**Danio rerio uba5, Ubiquitin-like modifier-activating enzyme 5**

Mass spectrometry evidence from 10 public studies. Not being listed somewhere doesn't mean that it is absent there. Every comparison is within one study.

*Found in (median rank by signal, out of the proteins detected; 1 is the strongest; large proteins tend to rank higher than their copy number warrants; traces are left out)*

- retina — rank 200 of 1300 (1 study)
- brain — rank 220 of 800 (1 study)
- larva — rank 1300 of 6000 (1 study)
- embryo — rank 1300 of 5700 (2 studies, 790 to 1900)
- sperm — rank 1500 of 4700 (1 study)
- liver — rank 1900 of 5200 (1 study)
- atrium — rank 2200 of 5300 (1 study)
- ventricle — rank 2300 of 5000 (1 study)
- larval trunk — rank 3300 of 5700 (1 study)
- PAC2 cells — rank 4400 of 6400 (1 study)